Pleurotus ostreatus PLEOSDRAFT_1063672 (Related to BFR1-Nuclear segregation protein)

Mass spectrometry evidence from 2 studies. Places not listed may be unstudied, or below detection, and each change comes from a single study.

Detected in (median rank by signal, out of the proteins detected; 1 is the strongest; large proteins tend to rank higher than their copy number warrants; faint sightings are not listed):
- cultured cells [#890 of 3500 (2 studies, 820 to 960)]

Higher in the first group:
- xylose only vs glucose only as carbon source, in Pleurotus ostreatus mycelium grown in submerged culture: 1.7× (n=2)
- 30% glucose/70% xylose vs glucose only as carbon source, in Pleurotus ostreatus mycelium grown in submerged culture: 1.9× (n=2)